Title: HVO_2011, Uncharacterized protein, Haloferax volcanii

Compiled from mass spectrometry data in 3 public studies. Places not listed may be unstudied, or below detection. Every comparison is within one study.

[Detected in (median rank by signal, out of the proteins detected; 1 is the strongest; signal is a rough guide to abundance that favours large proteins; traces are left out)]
cultured cells | no. 670 of 2100 (2 studies, 610 to 720)

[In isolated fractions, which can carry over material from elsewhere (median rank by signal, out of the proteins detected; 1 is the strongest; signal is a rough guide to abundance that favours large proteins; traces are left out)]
cultured cells, membranes | no. 610 of 2200 (1 study)
cultured cells, soluble fraction | no. 620 of 2200 (1 study)